Cathepsin L2 (CTSV), Homo sapiens

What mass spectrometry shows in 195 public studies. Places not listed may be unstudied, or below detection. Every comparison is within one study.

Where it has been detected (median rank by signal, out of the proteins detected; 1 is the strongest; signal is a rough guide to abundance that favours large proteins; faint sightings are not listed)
- stratum corneum | no. 80 of 1800 (2 studies, 35 to 120)
- organotypic epidermis | no. 360 of 6700 (1 study)
- uterine fluid | no. 240 of 2400 (1 study)
- sweat | no. 210 of 920 (2 studies, 210 to 220)
- skin epidermis | no. 140 of 240 (1 study)
- hESC-derived organoids | no. 820 of 7200 (1 study)
- epidermis | no. 320 of 1000 (3 studies, 110 to 440)
- skin organoid epidermis | no. 1000 of 7100 (1 study)
- skin | no. 710 of 2900 (7 studies, 48 to 1900)
- retinal pigment epithelium | no. 1200 of 7100 (1 study)
- metastatic pancreatic ductal adenocarcinoma tumor | no. 1300 of 7000 (1 study)
- inner limiting membrane | no. 440 of 670 (1 study)
- tear fluid | no. 970 of 3100 (4 studies, 790 to 1500)
- iPSC-derived cardiomyocytes | no. 1700 of 8600 (2 studies, 910 to 2400)
- induced hepatocytes | no. 1600 of 5900 (1 study)
- EBC-1 cells | no. 1800 of 7100 (1 study)
- BeWo b30 cells | no. 1400 of 4000 (1 study)
- fibroblastic foci | no. 1200 of 2700 (1 study)
- epiretinal membrane | no. 780 of 1200 (1 study)
- epithelium overlying fibroblastic foci | no. 1200 of 2500 (1 study)
- embryoid bodies | no. 1700 of 4700 (1 study)
- epidermis of skin equivalent | no. 1600 of 3700 (1 study)
- ocular surface | no. 1000 of 1600 (1 study)
- urine | no. 1200 of 2000 (1 study)
- small airway | no. 1500 of 2600 (1 study)
- blastocyst | no. 2200 of 5800 (1 study)
- melanoma | no. 2300 of 6100 (2 studies, 2100 to 2600)
- CHLA-266 cells | no. 1600 of 2700 (1 study)
- induced pluripotent stem cells | no. 2700 of 7300 (15 studies, middle half 2100 to 3500)
- iPS cells | no. 2100 of 4300 (3 studies, 1600 to 6900)
- foreskin fibroblasts | no. 3100 of 9000 (1 study)
- embryonic stem cells | no. 2800 of 7100 (6 studies, 1600 to 4600)
- hepatic progenitor cells | no. 2000 of 3400 (1 study)
- N/TERT-1 keratinocytes | no. 2800 of 6900 (1 study)
- cardiac organoids | no. 2800 of 6600 (1 study)
- SW1990 cells | no. 2900 of 7000 (1 study)
- luminal progenitor cells | no. 2700 of 5800 (1 study)
- stem cell-derived cerebral organoids | no. 2600 of 5600 (1 study)
- RERF-LC-KJ cells | no. 2000 of 3300 (1 study)
- bronchial epithelial cells (Homo sapiens with Severe acute respiratory syndrome-related coronavirus) | no. 2700 of 5400 (1 study)
- pancreatic duct-like organoids | no. 2500 of 4200 (1 study)
- bronchial epithelial cells | no. 2900 of 5500 (1 study)
- iPSC-derived astrocytes | no. 2800 of 5200 (1 study)
- 293T cells | no. 3500 of 7600 (1 study)
- Huh7 cells (Homo sapiens with Severe acute respiratory syndrome coronavirus 2) | no. 3600 of 7600 (1 study)
- Caco-2 cells | no. 3200 of 5900 (2 studies, 2800 to 3600)
- 293T cells (Homo sapiens with Severe acute respiratory syndrome coronavirus 2) | no. 3600 of 7600 (1 study)
- Panc 10.05 cells | no. 3100 of 5500 (1 study)
- MelJuSo cells | no. 3400 of 6700 (1 study)
- HFFF-TERT fibroblasts (Homo sapiens with human cytomegalovirus) | no. 3600 of 7300 (1 study)
- HaCaT cells | no. 3200 of 5800 (1 study)
- intermediate monocytes | no. 2700 of 4100 (1 study)
- transplanted colon organoids | no. 3600 of 6700 (1 study)
- Caco-2 cells (Homo sapiens with Severe acute respiratory syndrome coronavirus 2) | no. 3400 of 5900 (2 studies, 3100 to 3700)
- pancreas | no. 3500 of 6400 (1 study)
- NT2-D1 cells | no. 3100 of 4800 (1 study)
- HFFF-TERT fibroblasts (Homo sapiens with Human betaherpesvirus 5) | no. 3900 of 7800 (1 study)
- naive pluripotent stem cells | no. 2900 of 4300 (1 study)
- dermal fibroblasts | no. 3400 of 5700 (1 study)
- HEK293 cells | no. 4200 of 8100 (3 studies, 3400 to 4200)
- renal proximal tubular epithelial cells (Homo sapiens with BK polyomavirus) | no. 3700 of 6400 (1 study)
- fibroblasts (Homo sapiens with Human betaherpesvirus 5) | no. 3900 of 6900 (1 study)
- HEK293T cells | no. 4100 of 7400 (4 studies, 2800 to 6700)
- Calu-3 cells | no. 4100 of 7400 (1 study)
- AsPC-1 cells | no. 3900 of 6700 (1 study)
- renal proximal tubular epithelial cells | no. 3900 of 6400 (1 study)
- HaCaT cells (Homo sapiens with Human alphaherpesvirus 1) | no. 3700 of 5800 (1 study)
- LX-2 cells | no. 4200 of 7300 (2 studies, 3400 to 5100)
- BT-549 cells | no. 4300 of 7500 (1 study)
- trophectoderm-like cells | no. 4700 of 8600 (1 study)
- iPSC-derived retinal pigment epithelium | no. 4600 of 7600 (1 study)
- HAP1 cells | no. 4500 of 7100 (7 studies, 3400 to 6400)
- fibroblasts | no. 4400 of 6800 (1 study)
- Calu-3 cells (Homo sapiens with Severe acute respiratory syndrome coronavirus 2) | no. 4600 of 7400 (1 study)
- OVCAR-3 cells | no. 4900 of 8700 (2 studies, 3400 to 6500)
- choroid plexus organoids | no. 4300 of 6300 (1 study)
- KYSE-270 cells | no. 4900 of 8300 (1 study)
- SNU-C5 cells | no. 4900 of 8000 (1 study)
- head and neck squamous cell carcinoma tumor | no. 5200 of 9200 (1 study)
- SNU-C5 cells (Homo sapiens with Escherichia coli) | no. 5200 of 9100 (1 study)
- Ishikawa cells | no. 4500 of 6800 (1 study)
- colon organoids | no. 4800 of 7400 (1 study)
- MCF10A cells | no. 4700 of 6900 (2 studies, 4200 to 5100)
- fibroblasts (Homo sapiens with human cytomegalovirus) | no. 4600 of 6600 (1 study)
- KBM-7 cells | no. 5100 of 7500 (1 study)
- NCI-H660 cells | no. 5700 of 9500 (1 study)
- Huh7 cells | no. 5400 of 8200 (3 studies, 3800 to 5500)
- HCT116 cells | no. 5500 of 8300 (1 study)
- SW480 cells | no. 5800 of 8800 (2 studies, 5800 to 5900)

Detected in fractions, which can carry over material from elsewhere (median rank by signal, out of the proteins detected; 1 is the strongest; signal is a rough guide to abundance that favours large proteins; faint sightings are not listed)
- JEG-3 cells, extracellular vesicles (Homo sapiens with Zika virus) | no. 41 of 1600 (1 study)
- HBEC34-KT cells, culture medium | no. 120 of 5000 (1 study)
- JEG-3 cells, extracellular vesicles | no. 71 of 1600 (1 study)
- 1411H cells, culture medium | no. 63 of 990 (1 study)
- H3255 cells, culture medium | no. 65 of 840 (1 study)
- HEK293T cells, culture medium | no. 100 of 1600 (1 study)
- HEK293T cells, lysosomes | no. 140 of 2700 (1 study)
- SW480 cells, culture medium | no. 200 of 5100 (1 study)
- H1975 cells, culture medium | no. 76 of 640 (1 study)
- iPSC-derived cardiomyocytes, culture medium | no. 130 of 1500 (1 study)
- HaCaT cells, culture medium | no. 110 of 1100 (3 studies, 100 to 120)
- HPDE H6c7 cells, culture medium | no. 74 of 510 (1 study)
- colorectal cancer organoids, culture medium | no. 210 of 3700 (1 study)
- PANC-1 cells, culture medium | no. 130 of 1200 (1 study)
- induced pluripotent stem cells, culture medium | no. 160 of 1600 (1 study)
- LS1034 cells, culture medium | no. 340 of 5700 (1 study)
- A431 cells, culture medium | no. 160 of 1100 (1 study)
- MIA PaCa-2 cells, culture medium | no. 250 of 2500 (3 studies, 65 to 300)
- keratinocytes, culture medium | no. 200 of 1400 (2 studies, 90 to 320)
- HEK293 cells, culture medium | no. 240 of 1300 (1 study)
- SUIT-2 cells, culture medium | no. 310 of 1900 (1 study)
- OE21 cells, culture medium | no. 260 of 1200 (1 study)
- SW1573 cells, culture medium | no. 250 of 970 (1 study)
- KM12L4a cells, culture medium | no. 420 of 2700 (1 study)
- nasal epithelial cells, mucus | no. 540 of 4000 (1 study)
- pancreatic cancer cell lines, culture medium | no. 610 of 4100 (1 study)
- H2228 cells, culture medium | no. 370 of 1300 (1 study)
- pancreatic ductal adenocarcinoma cells, secretome | no. 610 of 3100 (1 study)
- skin, amyloid fibril extract | no. 540 of 1900 (1 study)
- MDA-MB-231 cells, culture medium | no. 600 of 2300 (2 studies, 470 to 740)
- Caco-2 cells, culture medium | no. 560 of 2000 (1 study)
- glioblastoma cells, culture medium | no. 650 of 2300 (1 study)
- RKO cells, culture medium | no. 660 of 2200 (1 study)
- cancer-associated fibroblasts, culture medium | no. 900 of 4100 (1 study)
- MDA-MB-468 cells, culture medium | no. 710 of 2400 (1 study)
- HEK293T cells, extracellular vesicles | no. 740 of 2500 (1 study)
- colorectal cancer cell lines, culture medium | no. 970 of 4100 (1 study)
- lung cancer cell lines, culture medium | no. 1000 of 4100 (1 study)
- bronchial epithelial cells, mucus | no. 1000 of 4000 (1 study)

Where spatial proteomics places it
- lysosome | U2OS cells, HEK293 cells
- nucleus (UniProt gives lysosome) | NCI-H1568 cells, NCI-H727 cells

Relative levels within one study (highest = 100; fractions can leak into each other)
- autonomic ganglia cancer cell lines 100, esophagus cancer cell lines 77, thyroid cancer cells 75, pleura cancer cell lines 64, down to haematopoietic and lymphoid cancer cell lines 16
- CAL-51 cells 100, HCC38 cells 99, HCC1143 cells 98, SUM149PT cells 65, down to MCF7 cells 43
- HCC1937 cells 100, SUM185PE cells 93, HCC2157 cells 87, HCC1599 cells 59, down to MDA-MB-453 cells 37
- embryoid bodies 100, foreskin fibroblasts 34, embryonic stem cells 27
- MOLT-17 cells 100, CCRF-HSB-2 cells 39, NALM-6 cells 37, COG-LL-394h cells 37, down to KOPN-8 cells 6
- induced pluripotent stem cells 100, iPSC-derived endothelial cells 28
- HuH-6 cells 100, PLC/PRF/5 cells 28, Huh7 cells 25, HepG2 cells 17, down to HLF cells 1
- SW1990 cells 100, Panc 10.05 cells 78, AsPC-1 cells 49, PANC-1 cells 29
- Huh-6 cells 100, PLC/PRF/5 cells 28, Huh7 cells 25, HepG2 cells 17, down to HLF cells 1
- NCI-H1975 cells culture medium 100, NCI-H1437 cells culture medium 88, NCI-H23 cells culture medium 22

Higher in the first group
- albumin-depleted amniotic fluid from pregnant women | about 31-33 weeks vs about 20 weeks of gestation | 2.3-fold (n=7)
- extracellular vesicles isolated from human amniotic fluid | term vs second trimester gestation | 2.4-fold (n=6)
- primary B cells isolated from human peripheral blood and cultured | EBV infection (4 days) vs uninfected | 2-fold (n=3)
- cultured human cancer cells carrying mutant p53 R273H | p62 knockdown vs control shRNA | 2.3-fold (n=2)
- cultured human cancer cells carrying mutant p53 R273H | p53 and p62 double knockdown vs control shRNA | 2.4-fold (n=2)
- cultured human cells | covalent PIN1 inhibitor CL41 vs DMSO | 2.1-fold (n=2)
- cultured human cells | covalent PIN1 inhibitor CL71 vs DMSO | 1.9-fold (n=2)
- cultured human cells | covalent PIN1 inhibitor CL74 vs DMSO | 1.5-fold (n=2)
- cultured human cells (FamC set) | Torin plus ATR inhibitor vs Torin alone | 1.4-fold (n=4)
- cultured human cells (FamB set) | Torin plus ATR inhibitor vs Torin alone | 2.2-fold (n=4)
- embryoid bodies differentiated from human HS980 embryonic stem cells vs human HS980 embryonic stem cells | embryoid body differentiation vs undifferentiated stem cells | 3.6-fold (n=3)
- human HaCaT keratinocyte cell pellets | IL-1β vs vehicle control | 7.9-fold (n=5)
- human HAP1 cells | NAA30 knockout vs wild type | quantified only in NAA30 KO (n=4)
- human HAP1 cells | NAA35 knockout vs wild type | quantified only in NAA35 KO (n=4)
- human HAP1 cells | NAA38 knockout vs wild type | quantified only in NAA38 KO (n=4)
- mitochondria isolated from human HEK293 cells | MG132 vs untreated, in wild type | 2.4-fold (n=3)
- human HEK293T cells | chronic heat stress 39 °C for 1 day vs 37 °C, wild type | 1.5-fold (n=3)
- human HEK293T cells | chronic heat stress 39 °C for 4 days vs 37 °C, wild type | 4.1-fold (n=3)
- human HEK293T cells | chronic heat stress 39 °C for 4 days vs 37 °C, Hsp90α knockout | 1.7-fold (n=3)
- human HEK293T cells | MG132 vs DMSO in complete medium | 2.3-fold (n=4)
- human HEK293T cells | MLN4924 vs DMSO in complete medium | 1.6-fold (n=4)
- human induced pluripotent stem cells undergoing hepatogenic differentiation | day 12 of hepatogenic differentiation vs day 0 undifferentiated | 2.3-fold (n=4)
- human HepG2 cells | PRMT6 knockout vs none, both in JMJD5 knockout cells | 1.6-fold (n=3)
- proliferative early-passage human IMR90 lung fibroblasts | hydrogen peroxide (2 h, lysed 24 h later) vs untreated | 2.4-fold (n=3)
- induced hepatocytes differentiated from human iPSCs in culture vs human induced pluripotent stem cells | induced hepatocytes vs iPSCs, both control | 2.3-fold (n=5)
- human induced pluripotent stem cells 201B7 vs human dermal fibroblasts HDF1388 in culture | iPSC 201B7 vs parental dermal fibroblasts | quantified only in iPSC (n=3)
- decellularized extracellular matrix deposited by iPSC-derived cardiac fibroblasts | pro-fibrotic conditions (no bFGF, higher seeding density) vs control (bFGF) | 3.2-fold (n=3)
- human Ff-I01 iPSCs differentiated into hepatocyte-like cells in 2D culture | day 4 of differentiation vs day 0 iPSCs | 5.4-fold (n=2)
- human Ff-I01 iPSCs differentiated into hepatocyte-like cells in 2D culture | day 7 of differentiation vs day 0 iPSCs | 10-fold (n=3)
- human Ff-I01 iPSCs differentiated into hepatocyte-like cells in 2D culture | day 9 of differentiation vs day 0 iPSCs | 13-fold (n=3)
- human Ff-I01 iPSCs differentiated into hepatocyte-like cells in 2D culture | day 11 of differentiation vs day 0 iPSCs | 10-fold (n=3); this study has 3 more such comparisons
- early-stage non-small cell lung cancer tumours | squamous cell carcinoma vs adenocarcinoma | 2.1-fold (n=32)
- human MCF7 breast cancer cells | STARD7 shRNA knockdown vs control shRNA | 1.6-fold (n=3)
- human NCI-H929 multiple myeloma cells | KANSL2 overexpression vs empty-vector control | 1.4-fold (n=4)
- human OCI-Ly18 diffuse large B cell lymphoma cells | EZH2 inhibitor vs DMSO | 2.2-fold (n=4)
- human OCI-Ly18 diffuse large B cell lymphoma cells | DOT1L inhibitor plus EZH2 inhibitor vs DMSO | 1.7-fold (n=4)
- human PANC-1 pancreatic cancer cells | RMC-7977 (168 h) vs DMSO | 1.6-fold (n=3)
- human pancreatic ductal adenocarcinoma cells | sotorasib plus JWJ-01-306 vs sotorasib alone (5 days) | 2.6-fold (n=3)
- human PaTu-8902 pancreatic cancer cells | 500 nM brequinar (24 h) vs DMSO | 1.5-fold (n=3)
- human PaTu-8902 pancreatic cancer cells | 5 uM brequinar (24 h) vs DMSO | 1.9-fold (n=3)
- human PaTu-8902 pancreatic cancer cells | 500 nM brequinar (7 days) vs DMSO | 3.3-fold (n=3)
- human PaTu-8902 pancreatic cancer cells | 5 uM brequinar (7 days) vs DMSO | 2.5-fold (n=3)
- human PaTu-8988T pancreatic cancer cells | 5 uM brequinar (24 h) vs DMSO | 1.9-fold (n=3)
- skin tape strips from adults with moderate-to-severe atopic dermatitis, abrocitinib arm | abrocitinib 4 weeks vs before treatment, lesional skin | 2.7-fold (n=11)
- human TOV-112D ovarian cancer cells treated with transfection reagent | tRNALeu(TAA) transfection vs no tRNA, both with 100 nM camptothecin | 1.6-fold (n=3)
- human naive pluripotent stem cells differentiated in 2D culture toward trophectoderm | 2% DMSO vs N2B27 medium without DMSO | 2.7-fold

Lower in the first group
- primary B cells isolated from human peripheral blood and cultured | EBV infection (14 days) vs uninfected | 4.2-fold (n=3)
- primary B cells isolated from human peripheral blood and cultured | EBV infection (28 days) vs uninfected | 6.6-fold (n=3)
- human Calu-3 cells | SARS-CoV-2 infection (24 h) vs mock | 1.4-fold (n=3)
- 10-week cortical organoids differentiated from human induced pluripotent stem cells vs human induced pluripotent stem cells (UCLiOO017-A-1 line) | cortical organoids (IDMA medium) vs undifferentiated iPSCs | quantified only in iPSC (n=3)
- human D425 medulloblastoma cells | C7 (10 µM, 1 h) vs DMSO, both stimulated with bFGF | 2-fold (n=3)
- conditioned medium of human DiFi colorectal cancer cells | 3D bioreactor vs 2D plate culture, supermeres | 3.4-fold (n=3)
- embryoid bodies differentiated from human H9 embryonic stem cells vs human H9 embryonic stem cells | embryoid body differentiation vs undifferentiated stem cells | 1.3-fold (n=3)
- culture medium of human HaCaT keratinocytes | V8 protease (24 h) vs vehicle control | 2.5-fold (n=5)
- human HEK293 wild-type cells | hypoxia (1% O2, 1 week) vs normoxia (21% O2) | 2-fold (n=3)
- human HEK293T cells | chronic heat stress 39 °C for 1 day vs 37 °C, Hsp90α knockout | 1.7-fold (n=3)
- extracellular vesicles from human HEK-293T cells | TSPAN2 overexpression vs CD63 overexpression | 1.6-fold (n=3)
- lysosomes purified from human HEK293T cells | LYSET knockout vs wild type | 17-fold (n=3)
- human Huh7.5 hepatoma cells transduced with lentivirus | Zika virus infection vs mock, in empty-vector control cells | quantified only in control mock (n=4)
- human Huh7.5 hepatoma cells transduced with lentivirus | dengue virus 2 infection vs mock, in empty-vector control cells | quantified only in control mock (n=5)
- human hiPSC-derived Ngn2-induced neurons vs human hiPSCs | Ngn2-induced neurons (18 days) vs hiPSCs | 130-fold (n=2)
- H9 human embryonic stem cells differentiating into induced neurons by NGN2 induction | day 2 vs day 0 of neuronal differentiation | 1.5-fold (n=2)
- H9 human embryonic stem cells differentiating into induced neurons by NGN2 induction | day 4 vs day 0 of neuronal differentiation | 1.4-fold (n=2)
- H9 human embryonic stem cells differentiating into induced neurons by NGN2 induction | day 6 vs day 0 of neuronal differentiation | 1.5-fold (n=2)
- H9 human embryonic stem cells differentiating into induced neurons by NGN2 induction | day 8 vs day 0 of neuronal differentiation | 1.8-fold (n=2); this study has 2 more such comparisons
- human iPSC-derived cells carrying doxycycline-inducible NGN2, cultured feeder-free | day 7 of neuronal induction vs undifferentiated iPSCs | quantified only in iPSC (n=3)
- human iPSC-derived cells carrying doxycycline-inducible NGN2, cultured feeder-free | day 14 of neuronal induction vs undifferentiated iPSCs | 7.5-fold (n=3)
- human iPSC-derived cardiomyocytes | day 60 vs day 5 of maturation, cTnC D65A mutant | 3.4-fold (n=3)
- human iPSC-derived endothelial cells vs human induced pluripotent stem cells | iPSC-derived endothelial cells (day 21) vs undifferentiated iPSCs | 3.5-fold (n=3)
- human induced pluripotent stem cells differentiated into keratinocytes in culture | day 17 of differentiation vs day 0 | 2.5-fold (n=5)
- human NGN3-inducible iPSC-derived neurons (NGN3m line) differentiated in culture | day 3 vs day 0 of doxycycline-induced NGN3 differentiation | 3.5-fold (n=3)
- human NGN3-inducible iPSC-derived neurons (NGN3m line) differentiated in culture | day 5 vs day 0 of doxycycline-induced NGN3 differentiation | quantified only in Day 0 (n=3)
- immortalized human KM155C25 skeletal muscle satellite cells | differentiation day 2 (48 h) vs proliferating myoblasts (day -1) | 1.5-fold (n=3)
- immortalized human KM155C25 skeletal muscle satellite cells | differentiation day 3 (72 h) vs proliferating myoblasts (day -1) | 1.5-fold (n=3)
- immortalized human KM155C25 skeletal muscle satellite cells | differentiation day 4 (96 h) vs proliferating myoblasts (day -1) | 1.6-fold (n=3)
- serum-free culture medium of human MDA-MB-231 breast cancer cells | palbociclib (7 days) vs DMSO | 1.7-fold (n=3)
- human pancreatic ductal adenocarcinoma cells | sotorasib (5 days) vs DMSO | 2.1-fold (n=3)
- human PC3 cells | compound T (48 h) vs DMSO | 1.8-fold (n=3)
- human induced pluripotent stem cell-derived retinal pigment epithelium monolayers | 12 h after enzymatic dissociation vs undissociated monolayer | 1.5-fold (n=3)
- human induced pluripotent stem cell-derived retinal pigment epithelium monolayers | 48 h after enzymatic dissociation vs undissociated monolayer | 1.9-fold (n=3)
- full-thickness skin biopsies from leg wounds of healthy older adults | 2 days after wounding vs 1 day after wounding | 1.7-fold (n=14)
- full-thickness skin biopsies from leg wounds of healthy older adults | 7 days after wounding vs 1 day after wounding | 1.7-fold (n=14)
- human pluripotent stem cells differentiating into cerebral organoids | 4 days vs 0 min of differentiation | 1.8-fold (n=4)
- human pluripotent stem cells differentiating into cerebral organoids | 8 days vs 0 min of differentiation | 1.8-fold (n=4)
- human SW1222 colorectal cancer cells | acidic pH 6.4 vs pH 7.4, both in hypoxia | 2.2-fold (n=3)
- human U2OS osteosarcoma cells | Nutlin-3a (24 h) vs DMSO, in parental cells | 2-fold (n=10)
- human U2OS osteosarcoma cells | Nutlin-3a (24 h) vs DMSO, in RFX7 knock-out cells | 2.1-fold (n=10)

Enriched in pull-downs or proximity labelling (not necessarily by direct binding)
- lysosome immunoprecipitations from human 293T cells expressing tagged TMEM192 | TMEM192-3xHA vs TMEM192-2xFLAG IP, in TECPR2 mutant cells | quantified only in MUT HA LysoIP (n=4)
- probe-labelled protein enrichments from human HEK293T cells | N3pSof probe (100 µM) vs DMSO | 6.2-fold (n=4)
- probe-labelled protein enrichments from human HEK293T cells | N3pSof probe (200 µM) vs DMSO | 12-fold (n=4)
- probe-labelled protein enrichments from human HEK293T cells | proN6pA probe (100 µM) vs DMSO | 11-fold (n=4)

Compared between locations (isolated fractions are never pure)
- Homo sapiens | cultured fibroblasts vs cultured keratinocytes | quantified only in keratinocytes (n=5)
- conditioned medium of human DiFi colorectal cancer cells | supermeres vs extracellular vesicle pellet, 2D culture | 13-fold higher (n=3)
- laser-capture microdissected formalin-fixed lung tissue from humans | fibroblastic foci vs IPF alveoli | 2.6-fold lower (n=12)
- Homo sapiens | foreskin fibroblasts vs H9 embryonic stem cells | 1.4-fold lower (n=3)
- Homo sapiens | HUVECs vs iPSCs | quantified only in iPSC (n=3)